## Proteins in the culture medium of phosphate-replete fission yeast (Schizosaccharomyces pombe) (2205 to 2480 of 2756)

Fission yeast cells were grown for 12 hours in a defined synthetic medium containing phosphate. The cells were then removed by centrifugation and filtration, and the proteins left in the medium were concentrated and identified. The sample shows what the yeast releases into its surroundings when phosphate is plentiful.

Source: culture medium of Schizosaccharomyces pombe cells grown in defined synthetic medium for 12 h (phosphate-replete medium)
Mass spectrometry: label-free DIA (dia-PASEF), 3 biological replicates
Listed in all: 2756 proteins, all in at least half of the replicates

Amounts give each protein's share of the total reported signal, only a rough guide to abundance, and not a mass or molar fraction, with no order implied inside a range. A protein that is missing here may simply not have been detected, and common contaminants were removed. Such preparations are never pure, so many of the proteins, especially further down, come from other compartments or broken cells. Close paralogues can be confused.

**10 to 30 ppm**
GDP-Man:Man(3)GlcNAc(2)-PP-Dol alpha-1,2-mannosyltransferase (alg11): annotated in: endoplasmic reticulum; D-arabinono-1,4-lactone oxidase (alo1): annotated in: mitochondrion; Actin-related protein 4 (alp5): annotated in: nucleus; Nucleoporin-like protein amo1 (amo1): annotated in: nucleus; Actin-related protein 2/3 complex subunit 1 (arc1): annotated in: cytoplasm and cytoskeleton; Actin-related protein 2/3 complex subunit 2 (arc2): annotated in: cytoplasm and cytoskeleton; Actin-related protein 2/3 complex subunit 4 (arc4): annotated in: cytoplasm and cytoskeleton; DASH complex subunit ask1 (ask1): annotated in: nucleus and cytoplasm; Autophagy-related protein 3 (atg3): annotated in: cytoplasm and nucleus; Mitophagy receptor atg43 (atg43): annotated in: mitochondrion; Protein atp11, mitochondrial (atp11): annotated in: mitochondrion; ATP synthase subunit 5, mitochondrial (atp5): annotated in: mitochondrion; Chromosomal passenger complex protein bir1 (bir1): annotated in: nucleus and cytoplasm; E3 ubiquitin-protein ligase brl2 (brl2): annotated in: nucleus; Nucleus export protein brr6 (brr6): annotated in: endoplasmic reticulum and nucleus; Coiled-coil quantitatively-enriched protein 1 (ccq1): annotated in: nucleus and nucleoplasm; Cell division control protein 12 (cdc12): annotated in: nucleus; Cell division control protein 31 (cdc31): annotated in: nucleus; Mitosis inducer protein kinase cdr2 (cdr2); Serine/threonine-protein kinase cek1 (cek1); EKC/KEOPS complex subunit cgi121 (cgi121): annotated in: nucleus and chromosome; rRNA-processing protein cgr1 (cgr1): annotated in: nucleus and nucleolus; Tyrosine-protein phosphatase CDC14 homolog (clp1): annotated in: nucleus and nucleolus; Protein cms1 (cms1): annotated in: nucleus.
Cytochrome c oxidase assembly protein cox19, mitochondrial (cox19): annotated in: cytoplasm and mitochondrion; Cytochrome c oxidase assembly protein cox20, mitochondrial (cox20): annotated in: mitochondrion; Cardiolipin synthase (CMP-forming) / mitochondrial hydrolase fusion protein (crd1): annotated in: mitochondrion; Splicing factor YJU2 (cwf16): annotated in: nucleus; Geranylgeranyl transferase type-1 subunit beta (cwg2); Protein farnesyltransferase/geranylgeranyltransferase type-1 subunit alpha (cwp1); Peptidyl-prolyl cis-trans isomerase cyp3 (cyp3): annotated in: cytoplasm and cytoskeleton; Adenylate cyclase (cyr1): annotated in: cytoplasm; DASH complex subunit dam1 (dam1): annotated in: nucleus and cytoplasm; Lariat debranching enzyme (dbr1): annotated in: nucleus and cytoplasm; Pre-mRNA-splicing factor dre4 (dre4): annotated in: nucleus; D-aminoacyl-tRNA deacylase (dtd1): annotated in: cytoplasm; Ell1-associated factor 1 (eaf1): annotated in: nucleus; Hercynylcysteine sulfoxide lyase (egt2): annotated in: cytoplasm and nucleus; ER membrane protein complex subunit 1 (emc1): annotated in: endoplasmic reticulum; 3-keto-steroid reductase erg27 (erg27); Putative endoplasmic reticulum metallopeptidase 1 (erm1): annotated in: endoplasmic reticulum; Septation protein etd1 (etd1); Glucan 1,3-beta-glucosidase 3 (exg3); rRNA-processing protein fyv7 (fyv7): annotated in: nucleus and nucleolus; Serine/threonine-protein kinase gad8 (gad8); Probable NAD-specific glutamate dehydrogenase (gdh2): annotated in: cytoplasm; Uncharacterized protein C16H5.15 (gem8): annotated in: cytoplasm and nucleus; Glycerol dehydrogenase 1 (gld1): annotated in: mitochondrion.
Probable alpha-1,2-galactosyltransferase gmh2 (gmh2): annotated in: Golgi; Hsk1-interacting molecule 1 (him1): annotated in: nucleus; INO80 complex subunit 1 (iec1): annotated in: nucleus and cytoplasm; Integral inner nuclear membrane protein ima1 (IMA1): annotated in: nucleus; U3 small nucleolar ribonucleoprotein protein imp3 (imp3): annotated in: nucleus and nucleolus; Stress response protein ish1 (ish1): annotated in: nucleus; Protein kes1 (kes1); Sphingoid long chain base kinase 4 (lcb4): annotated in: cell membrane and endoplasmic reticulum; Exportin-T (los1): annotated in: nucleus and cytoplasm; Lysine-specific histone demethylase 1 (lsd1): annotated in: nucleus; LSM2-LSM8 complex subunit lsm8 (lsm8): annotated in: nucleus and cytoplasm; DNA replication licensing factor mcm2 (mcm2): annotated in: nucleus; Meiotic coiled-coil protein 1 (mcp1); Siroheme biosynthesis protein met8 (met8): annotated in: cytoplasm and nucleus; Meiotic expression up-regulated protein 6 (meu6); Inner kinetochore subunit mhf2 (mhf2): annotated in: nucleus and cytoplasm; Anillin-related medial ring protein mid1 (mid1): annotated in: nucleus and cytoplasm; Target of rapamycin complex 1 subunit mip1 (mip1): annotated in: cytoplasm; Nuclear import protein mog1 (mog1): annotated in: nucleus; Probable mitochondrial pyruvate carrier 1 (mpc1): annotated in: mitochondrion; Small ribosomal subunit protein uS14m (mrp2): annotated in: mitochondrion; Large ribosomal subunit protein mL58 (mrpl20): annotated in: mitochondrion; Small ribosomal subunit protein bS16m (mrps16): annotated in: mitochondrion; DNA mismatch repair protein msh6 (msh6): annotated in: nucleus.
Gamma tubulin complex adapter mto1 (mto1): annotated in: cytoplasm and cytoskeleton; Meiotically up-regulated gene 151 protein (mug151): annotated in: nucleus; Meiotically up-regulated gene 154 protein (mug154): annotated in: endoplasmic reticulum; CWF19-like protein mug161 (mug161): annotated in: nucleus; Meiotically up-regulated gene 166 protein (mug166): annotated in: cytoplasm and nucleus; Sorting nexin mvp1 (mvp1): annotated in: cytoplasm and endosome membrane; Myosin type-2 heavy chain 2 (myo3); Serine/threonine-protein kinase nak1 (nak1): annotated in: cytoplasm; Small ribosomal subunit protein uS4m (nam9): annotated in: mitochondrion; Nucleolar protein 9 (nop9): annotated in: nucleus and nucleolus; General negative regulator of transcription subunit 1 (not1): annotated in: cytoplasm and nucleus; Transcription factor nrm1 (nrm1): annotated in: cytoplasm and nucleus; Negative regulator of ofd1 (nro1): annotated in: cytoplasm and nucleus; Protein N-terminal amidase (nta1): annotated in: cytoplasm and nucleus; Anaphase-promoting complex subunit 3 (nuc2): annotated in: nucleus; Serine/threonine-protein kinase oca2 (oca2): annotated in: cytoplasm; Chromatin assembly factor 1 subunit A (pcf1): annotated in: nucleus; Spindle pole body protein pcp1 (pcp1): annotated in: nucleus and cytoplasm; Serine/threonine-protein kinase pef1 (pef1); Peroxisomal targeting signal receptor (pex5): annotated in: cytoplasm and cytosol; SWM histone demethylase complex subunit phf2 (phf2): annotated in: nucleus; Homeobox transcription factor phx1 (phx1): annotated in: nucleus; Uncharacterized protein P22H7.03 (pi028): annotated in: cytoplasm and membrane; Putative phospholipase A2 (plg7): annotated in: cytoplasm and nucleus.
Serine/threonine-protein kinase ppk14 (ppk14); Protein kinase domain-containing protein ppk3 (ppk3): annotated in: Golgi; Protein kinase domain-containing protein ppk9 (ppk9): annotated in: cytoplasm and nucleus; DNA damage tolerance protein rad31 (rad31); DNA-binding protein reb1 (reb1): annotated in: nucleus; Replication factor C subunit 1 (rfc1): annotated in: nucleus and nucleolus; Riboflavin synthase (rib5); Telomere length regulator protein rif1 (rif1): annotated in: nucleus and chromosome; Pre-rRNA-processing protein rix1 (rix1): annotated in: nucleus; E3 ubiquitin-protein ligase listerin (rkr1): annotated in: nucleus and cytoplasm; Ribonuclease H (rnh1); Ribonuclease H2 subunit B (rnh202): annotated in: nucleus and cytoplasm; DNA-directed RNA polymerases I, II, and III subunit RPABC3 (rpb8): annotated in: nucleus; Large ribosomal subunit protein eL43B (rpl4302): annotated in: cytoplasm; Small ribosomal subunit protein eS12B (rps1202): annotated in: cytoplasm; Ribosomal RNA-processing protein 14-C (rrp14c): annotated in: nucleus and nucleolus; ATP-dependent rRNA helicase rrp3 (rrp3): annotated in: nucleus; Exosome complex component rrp40 (rrp40): annotated in: cytoplasm and nucleus; Small ribosomal subunit protein uS10m (rsm10): annotated in: mitochondrion; Protein saf1 (saf1): annotated in: nucleus and nucleolus; Pre-mRNA-splicing factor sap61 (sap61): annotated in: nucleus and cytoplasm; Protein scd2/ral3 (scd2); Forkhead protein sep1 (sep1): annotated in: nucleus; Swi5-dependent recombination DNA repair protein 1 (sfr1): annotated in: cytoplasm and nucleus.
Septation initiation protein sid4 (sid4): annotated in: cytoplasm and cytoskeleton; Protein arginine N-methyltransferase skb1 (skb1): annotated in: nucleus and cell tip; Shk1 kinase-binding protein 15 (skb15); SMN complex subunit smn1 (smn1): annotated in: nucleus; SWI/SNF chromatin-remodeling complex subunit snf30 (snf30): annotated in: cytoplasm and nucleus; SWI/SNF chromatin-remodeling complex subunit sol1 (sol1): annotated in: nucleus; D-serine dehydratase (SPAC1039.06): annotated in: cytoplasm and nucleus; Uncharacterized NOC2 family protein C1142.04 (SPAC1142.04): annotated in: nucleus and nucleolus; Uncharacterized protein C11D3.15 (SPAC11D3.15); Uncharacterized protein C12G12.11c (SPAC12G12.11c): annotated in: cytoplasm; Uncharacterized protein C1420.01c (SPAC1420.01c); Putative 6-phosphofructo-2-kinase/fructose-2,6-bisphosphatase C144.17c (SPAC144.17c): annotated in: cytoplasm; Uncharacterized Na(+)/H(+) antiporter C15A10.06 (SPAC15A10.06): annotated in: Golgi; Putative fatty acid elongase 2 (SPAC1639.01c): annotated in: endoplasmic reticulum; GPI mannosyltransferase 2 subunit C167.09 (SPAC167.09): annotated in: endoplasmic reticulum; Queuine tRNA-ribosyltransferase catalytic subunit (SPAC1687.19c): annotated in: cytoplasm and nucleus; Uncharacterized protein C17C9.14 (SPAC17C9.14); Uncharacterized protein C17H9.06c (SPAC17H9.06c): annotated in: nucleus; Uncharacterized methyltransferase C1B3.06c (SPAC1B3.06c): annotated in: cytoplasm and nucleus; Brix domain-containing protein C1B9.03c (SPAC1B9.03c); Uncharacterized transcriptional regulatory protein C1F7.11c (SPAC1F7.11c): annotated in: nucleus; ABC transporter domain-containing protein C20G4.01 (SPAC20G4.01): annotated in: cytoplasm and nucleus; Uncharacterized WD repeat-containing protein C227.12 (SPAC227.12): annotated in: cytoplasm; Putative uridine kinase C227.14 (SPAC227.14): annotated in: cytoplasm and nucleus.
TBC domain-containing protein C23D3.03c (SPAC23D3.03c); Probable threonine--tRNA ligase, mitochondrial (SPAC24C9.09): annotated in: mitochondrion; Uncharacterized protein C24H6.08 (SPAC24H6.08); Uncharacterized methyltransferase C25B8.09 (SPAC25B8.09): annotated in: cytoplasm and nucleus; Nuclear speckle splicing regulatory protein 1 homolog (SPAC29A4.06c); Uncharacterized protein UNK4,15 (SPAC2E11.15); Zinc-type alcohol dehydrogenase-like protein C2E1P3.01 (SPAC2E1P3.01): annotated in: mitochondrion; Putative transcription initiation factor TFIID 111 kDa subunit (SPAC2G11.14): annotated in: nucleus; Uncharacterized protein C328.01c (SPAC328.01c); Uncharacterized oxidoreductase C3A11.11c (SPAC3A11.11c): annotated in: cytoplasm and nucleus; Uncharacterized RNA-binding protein C3H8.09c (SPAC3H8.09c); Ribose-phosphate pyrophosphokinase 1 (SPAC4A8.14): annotated in: cytoplasm; Uncharacterized protein C4G9.04c (SPAC4G9.04c); Uncharacterized protein C4H3.14c (SPAC4H3.14c); Uncharacterized protein C56F8.02 (SPAC56F8.02): annotated in: membrane; Pyridoxal phosphate homeostasis protein (SPAC644.09): annotated in: cytoplasm and nucleus; Uncharacterized protein C6G9.15c (SPAC6G9.15c); Probable nucleoporin C890.06 (SPAC890.06): annotated in: cytoplasm and nucleus; Uncharacterized protein P11E10.01 (SPAP11E10.01): annotated in: cytoplasm; Uncharacterized N-acetyltransferase C1271.07c (SPBC1271.07c): annotated in: cytoplasm and nucleus; Uncharacterized MFS-type transporter C1271.10c (SPBC1271.10c): annotated in: cytoplasm and cell cortex; Alkaline phosphatase (SPBC14F5.13c): annotated in: membrane; Meiotic chromosome segregation protein C1539.02 (SPBC1539.02): annotated in: nucleus; Uncharacterized protein C1683.06c (SPBC1683.06c): annotated in: cytoplasm and nucleus.
Uncharacterized protein C16E9.19 (SPBC16E9.19): annotated in: cytoplasm and nucleus; Uncharacterized endoplasmic reticulum membrane protein C1709.03 (SPBC1709.03): annotated in: endoplasmic reticulum; Dipeptidyl-peptidase 5 (SPBC1711.12): annotated in: secreted and cytoplasm; Peroxisomal protein 2 (SPBC17D11.03c): annotated in: peroxisome and cytoplasm; Putative aminodeoxychorismate lyase (SPBC19G7.02): annotated in: cytoplasm and nucleus; Uncharacterized protein C216.01c (SPBC216.01c): annotated in: nucleus; Uncharacterized protein C21C3.14c (SPBC21C3.14c): annotated in: secreted; Probable 20S rRNA accumulation protein 4 (SPBC25H2.15): annotated in: cytoplasm and nucleus; Splicing factor 3B subunit 6-like protein (SPBC29A3.07c): annotated in: nucleus; Uncharacterized protein C2A9.02 (SPBC2A9.02); Uncharacterized serine-rich protein C2F12.03c (SPBC2F12.03c): annotated in: nucleus; Uncharacterized transporter C36.03c (SPBC36.03c): annotated in: endoplasmic reticulum and membrane; L-type lectin-like domain-containing protein C4F6.05c (SPBC4F6.05c): annotated in: membrane and endoplasmic reticulum; Uncharacterized transcriptional regulatory protein C56F2.05c (SPBC56F2.05c): annotated in: nucleus; LIN1-like protein (SPBC83.09c); Probable catechol O-methyltransferase 2 (SPBPB21E7.04c): annotated in: vacuole; PIGF/3-ketodihydrosphingosine reductase fusion protein (SPCC1450.15): annotated in: endoplasmic reticulum; Probable histidinol-phosphatase (SPCC1672.01); Probable uroporphyrinogen-III C-methyltransferase (SPCC1739.06c); Uncharacterized protein C1919.07 (SPCC1919.07): annotated in: cytoplasm and nucleus; NAD(P)H-dependent FMN reductase C4B3.06c (SPCC4B3.06c): annotated in: cytoplasm and nucleus; Uncharacterized protein C553.12c (SPCC553.12c): annotated in: membrane; Aromatic amino acid aminotransferase C569.07 (SPCC569.07): annotated in: cytoplasm; Uncharacterized protein C576.02 (SPCC576.02): annotated in: cytoplasm.
Uncharacterized membrane protein C757.15 (SPCC757.15): annotated in: membrane; Uncharacterized transporter PB1C11.03 (SPCPB1C11.03): annotated in: endoplasmic reticulum and membrane; Splicing factor spf30 (spf30): annotated in: nucleus; Uncharacterized 91 kDa protein in cob intron (SPMIT.06): annotated in: mitochondrion; Signal recognition particle subunit srp14 (srp14): annotated in: cytoplasm; Sulfiredoxin (srx1): annotated in: cytoplasm and nucleus; Serine/threonine-protein kinase ssp1 (ssp1): annotated in: cytoplasm; ESCRT-I complex subunit vps23 (sst6): annotated in: cytoplasm and endosome; Cystathionine beta-lyase (str3): annotated in: cytoplasm and nucleus; Phosphatidylinositol 4-kinase stt4 (stt4): annotated in: cytoplasm; SAGA complex subunit Sus1 (sus1): annotated in: nucleus and nucleoplasm; Pre-mRNA-splicing factor syf2 (syf2): annotated in: nucleus; Armadillo repeat protein involved in nucleocytoplasmic transport Syo2 (syo2): annotated in: cytoplasm and nucleus; Alpha N-terminal protein methyltransferase 1 (tae1): annotated in: cytoplasm; Transcription initiation factor TFIID subunit 3 (taf3): annotated in: cytoplasm and nucleus; General transcription and DNA repair factor IIH subunit tfb5 (tfb5): annotated in: nucleus; ATP-dependent RNA helicase fal1 (tif412): annotated in: nucleus and nucleolus; Sorbitol dehydrogenase (tms1); Transcription initiation factor IIA subunit 2 (toa2): annotated in: nucleus and cytoplasm; tRNA (guanine(26)-N(2))-dimethyltransferase (trm1): annotated in: mitochondrion and nucleus; tRNA (carboxymethyluridine(34)-5-O)-methyltransferase (trm9): annotated in: cytoplasm and nucleus; Transport protein particle subunit trs85-1 (trs85-1): annotated in: Golgi; Tuberous sclerosis 1 protein homolog (tsc1): annotated in: cytoplasm; TEL2-interacting protein 1 (tti1): annotated in: cytoplasm.
Probable prephenate dehydrogenase [NADP(+)] (tyr1): annotated in: cytoplasm; Probable UDP-N-acetylglucosamine pyrophosphorylase (uap1): annotated in: cytoplasm and nucleus; Ubiquitin-conjugating enzyme E2 1 (ubc1): annotated in: cytoplasm and nucleus; Ubiquitin-conjugating enzyme E2-20 kDa (ubc11); Ubiquitin-conjugating enzyme E2 14 (ubc14); UBX domain-containing protein 10 (ucp10): annotated in: endoplasmic reticulum; UBA domain-containing protein 6 (ucp6): annotated in: cytoplasm and nucleus; Ubiquitin conjugation factor E4 (ufd2): annotated in: cytoplasm and nucleus; Uroporphyrinogen-III synthase (ups1); Ubiquitin-related modifier 1 (urm1): annotated in: cytoplasm; U1 snRNP-associated protein usp108 (usp108): annotated in: cytoplasm and nucleus; U1 snRNP-associated protein usp109 (usp109): annotated in: nucleus; U3 small nucleolar RNA-associated protein 5 (utp5): annotated in: nucleus and nucleolus; U3 small nucleolar RNA-associated protein 6 (utp6): annotated in: nucleus and nucleolus; Vacuolar segregation protein 7 (vac7): annotated in: endoplasmic reticulum and Golgi; Vacuolar protein 8 (vac8): annotated in: Golgi and vacuole; V-type proton ATPase subunit H (vma13): annotated in: vacuole; Vacuolar protein sorting-associated protein 53 (vps53): annotated in: cytoplasm and Golgi; SMN complex subunit yip11/gem2 (yip11/yip12): annotated in: nucleus; Aspartic proteinase yapsin-1 (yps1): annotated in: endoplasmic reticulum and secreted.

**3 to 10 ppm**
Serine/threonine-protein kinase atg1 (atg1); Copper amine oxidase 1 (cao1): annotated in: cytoplasm; Structural maintenance of chromosomes protein 2 (cut14): annotated in: nucleus and cytoplasm; Pre-mRNA-splicing factor cwf25 (cwf25): annotated in: nucleus; Uracil permease (fur4): annotated in: membrane; Karyogamy meiotic segregation protein 2 (kms2): annotated in: cytoplasm and cytoskeleton; DNA replication licensing factor mcm10 (mcm10): annotated in: nucleus; Monopolin complex subunit mde4 (mde4): annotated in: nucleus and chromosome; Cell polarity protein mor2 (mor2): annotated in: cytoplasm and membrane; Serine/threonine-protein kinase mph1 (mph1); Meiotically up-regulated gene 108 protein (mug108): annotated in: cytoplasm and nucleus; Small ribosomal subunit protein L51-b (mug178): annotated in: mitochondrion.
Meiotically up-regulated gene 86 protein (mug86): annotated in: endoplasmic reticulum and Golgi; Palmitoyl-protein thioesterase-dolichyl pyrophosphate phosphatase fusion 1 (pdf1): annotated in: vacuole and endoplasmic reticulum; DNA mismatch repair protein pms1 (pms1); Structural maintenance of chromosomes protein 3 (psm3): annotated in: nucleus and chromosome; DNA repair protein rad60 (rad60): annotated in: nucleus; GTP-binding protein rho2 (rho2): annotated in: cell membrane; DNA-directed RNA polymerase III subunit rpc3 (rpc82): annotated in: nucleus; Spindle pole body-associated protein sad1 (sad1): annotated in: cytoplasm and cytoskeleton; Integral membrane protein sed5 (sed5): annotated in: membrane and Golgi; Ribosomal lysine N-methyltransferase set10 (set10): annotated in: cytoplasm and nucleus; G-patch domain-containing protein C1486.03 (SPAC1486.03c): annotated in: cytoplasm and cytoskeleton; Uncharacterized protein C22E12.18 (SPAC22E12.18).
Uncharacterized transcriptional regulatory protein C25B8.11 (SPAC25B8.11): annotated in: cytoplasm and nucleus; Dehydrodolichyl diphosphate synthase complex subunit SPAC4D7.04c (SPAC4D7.04c): annotated in: endoplasmic reticulum; Uncharacterized zinc transporter P8A3.03 (SPAP8A3.03): annotated in: endoplasmic reticulum; Putative transcriptional regulatory protein C16G5.16 (SPBC16G5.16): annotated in: cytoplasm and nucleus; Uncharacterized RING finger protein C2A9.04c (SPBC2A9.04c): annotated in: nucleus; Uncharacterized oxidoreductase C1739.08c (SPCC1739.08c): annotated in: cytoplasm and nucleus; Uncharacterized RNA-binding protein C1827.05c (SPCC1827.05c): annotated in: nucleus and nucleolus; Uncharacterized protein C24B10.03 (SPCC24B10.03): annotated in: cytoplasm and nucleus; Inositol phosphoceramide mannosyltransferase 2 (SPCC4F11.04c): annotated in: Golgi; Uncharacterized oxidoreductase C663.08c (SPCC663.08c): annotated in: cytoplasm and nucleus; Uncharacterized protein C663.15c (SPCC663.15c): annotated in: cytoplasm; Uncharacterized protein C794.15 (SPCC794.15).
Septin homolog spn7 (spn7): annotated in: cytoplasm and nucleus; Transcription elongation factor spt4 (spt4): annotated in: nucleus and chromosome; tRNA (guanine-N(7)-)-methyltransferase non-catalytic subunit trm82 (trm82): annotated in: nucleus; Ubiquitin-activating enzyme E1-like (uba2).